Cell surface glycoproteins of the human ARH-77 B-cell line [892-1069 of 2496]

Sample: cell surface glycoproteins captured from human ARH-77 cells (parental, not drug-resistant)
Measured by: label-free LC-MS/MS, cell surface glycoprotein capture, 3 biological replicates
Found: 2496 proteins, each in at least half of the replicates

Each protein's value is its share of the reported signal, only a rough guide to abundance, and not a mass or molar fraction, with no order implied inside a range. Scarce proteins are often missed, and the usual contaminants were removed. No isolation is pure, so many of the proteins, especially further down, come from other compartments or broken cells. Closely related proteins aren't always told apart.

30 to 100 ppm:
gene	usual_location
AARS1	cytoplasm and nucleus
ABCC5	basolateral cell membrane and Golgi
ABCF3	
ACAT1	mitochondrion
ACSL1	mitochondrion and peroxisome
ACSL4	mitochondrion and peroxisome
ACSL5	mitochondrion and endoplasmic reticulum
ACTR2	cytoplasm and cytoskeleton
ADCY7	membrane
ADGRE2	cell membrane and cell projection
AGPAT5	endoplasmic reticulum and nucleus
AHCY	cytoplasm and melanosome
ALDOA	cytoplasm and myofibril
ALG5	endoplasmic reticulum
AP2A1	cell membrane and membrane
AP3M1	Golgi and cytoplasmic vesicle membrane
ARGLU1	nucleus and chromosome
ARID1A	nucleus
ATM	nucleus and cytoplasmic vesicle
BLTP1	cell membrane and endoplasmic reticulum
BOP1	nucleus and nucleolus
BTLA	cell membrane
BYSL	cytoplasm and nucleus
CARM1	nucleus and cytoplasm
CCAR1	cytoplasm and perinuclear region
CCR10	cell membrane
CD226	cell membrane
CD274	cell membrane and early endosome membrane
CDK2	cytoplasm and cytoskeleton
CENPV	chromosome and centromere
CHERP	cytoplasm and perinuclear region
CHTOP	nucleus and nucleolus
COPG2	cytoplasm and cytosol
COQ8A	mitochondrion
CORO7	Golgi and cytoplasmic vesicle
CPSF3	nucleus
CTR9	nucleus
CTSC	lysosome
CUL4A	
CXCR4	cell membrane and cell junction
CYB5R3	endoplasmic reticulum and mitochondrion
DDX19A	cytoplasm and nucleus
DDX23	nucleus and chromosome
DDX27	nucleus and nucleolus
DDX41	nucleus and cytoplasm
DDX47	nucleus and nucleolus
DLST	mitochondrion and nucleus
DNAJC13	early endosome and early endosome membrane
EARS2	mitochondrion
EDC4	cytoplasm and p-body
EEF1D	nucleus
EFR3A	cell membrane and cytoplasm
EIF2B4	cytoplasm and cytosol
EIF4G1	cytoplasm and nucleus
EIF5A/EIF5A2/EIF5AL1	cytoplasm and nucleus
ELOB	nucleus
ELOC	nucleus
EMC1	endoplasmic reticulum
ERGIC3	endoplasmic reticulum and Golgi
ESYT1	endoplasmic reticulum and cell membrane
EXOSC10	cytoplasm and nucleus
FLNA	cytoplasm and cell cortex
FLOT1	cell membrane and endosome
FRYL	
FUS	nucleus
GALK1	
GATAD2A	nucleus and chromosome
GEMIN4	cytoplasm and nucleus
GLYR1	nucleus and chromosome
GNB1	
GTF3C5	nucleus
HACD3	endoplasmic reticulum
HSPE1	mitochondrion
HSPH1	cytoplasm
IARS2	mitochondrion
IDH3A	mitochondrion
INTS1	nucleus
ITGB3	cell membrane and cell projection
JAG1	membrane and cell membrane
JAK1	endomembrane system
KIF22	nucleus and cytoplasm
KIF2A	cytoplasm and cytoskeleton
KPNA2	cytoplasm and nucleus
LGALS3	cytoplasm and nucleus
LMF2	endoplasmic reticulum
LRRC8B	cell membrane and endoplasmic reticulum
LSR	cell membrane and cell junction
LY9	membrane and cell membrane
MAGT1	cell membrane and endoplasmic reticulum
MLH1	nucleus and chromosome
MRPL15	mitochondrion
MRPL3	mitochondrion
MRPL37	mitochondrion
MRPS15	mitochondrion
MS4A1	cell membrane
MTOR	lysosome and endoplasmic reticulum
MTREX	nucleus and nucleoplasm
MYO9B	cytoplasm and cell cortex
NCAPG2	nucleus
NCKAP1L	cell membrane and cytoplasm
NDUFA6	mitochondrion
NDUFV1	mitochondrion
NIPSNAP1	mitochondrion
NOL6	nucleus and nucleolus
NOM1	nucleus and nucleolus
NOTCH2	cell membrane and nucleus
NSA2	nucleus and nucleolus
NUP153	nucleus and nuclear pore complex
PELP1	nucleus and nucleolus
PFN1	cytoplasm and cytoskeleton
PHF6	nucleus and nucleolus
PIEZO1	endoplasmic reticulum and cell membrane
PNN	nucleus and cell junction
POLD3	cytoplasm and nucleus
POLR1A	nucleus and nucleolus
POLR1E	nucleus and nucleolus
POP1	nucleus and nucleolus
POR	endoplasmic reticulum
PPP6R1	cytoplasm
PRDX3	mitochondrion and cytoplasm
PSAP	lysosome and secreted
PSMC3	cytoplasm and nucleus
PSMD14	
PTCD3	mitochondrion
PTPN1	endoplasmic reticulum
RAB11B/RAB11A	recycling endosome membrane and cytoplasmic vesicle
RAB29	cell membrane and cytoplasm
RAF1	cytoplasm and cell membrane
RCL1	nucleus and nucleolus
REPIN1	nucleus and cytoplasm
RFC2	nucleus
RHEB	endomembrane system and lysosome
RPL26L1	
RPL36	cytoplasm and cytosol
SDCBP	cell junction and focal adhesion
SDHA	mitochondrion
SEC23IP	cytoplasmic vesicle and copii-coated vesicle membrane
SEH1L	chromosome and centromere
SF3A1	nucleus
SF3A3	nucleus
SF3B6	nucleus
SLC16A3	cell membrane and basolateral cell membrane
SLC35E1	membrane
SLC5A3	apical cell membrane and basolateral cell membrane
SLITRK5	membrane
SMARCC2	nucleus
SMARCD2	nucleus
SPTAN1	cytoplasm and cytoskeleton
SQSTM1	cytoplasmic vesicle and autophagosome
SRM	
SRRM1	nucleus
SRSF3	nucleus and cytoplasm
SUCLG1	mitochondrion
SUPT6H	nucleus
SUSD3	cell membrane
TARDBP	nucleus and cytoplasm
TARS2	mitochondrion
TBRG4	mitochondrion
TELO2	cytoplasm and membrane
TFIP11	cytoplasm and nucleus
TMEM165	Golgi
TMEM94	endoplasmic reticulum
TNIP1	cytoplasm and nucleus
TRMT10C	mitochondrion
TUBB8	cytoplasm and cytoskeleton
TUBGCP3	cytoplasm and cytoskeleton
ULBP2/RAET1L/RAET1G	cell membrane and endoplasmic reticulum
UQCRFS1/UQCRFS1P1	mitochondrion
VCAM1	cell membrane and secreted
VPS4A	late endosome membrane and midbody
WDR75	nucleus and nucleolus
YTHDF2	cytoplasm and cytosol
YWHAQ	cytoplasm
YWHAZ	cytoplasm and melanosome
ZC3H11A	nucleus
ZC3H18	nucleus
ZFC3H1	nucleus
ZFR	nucleus and cytoplasm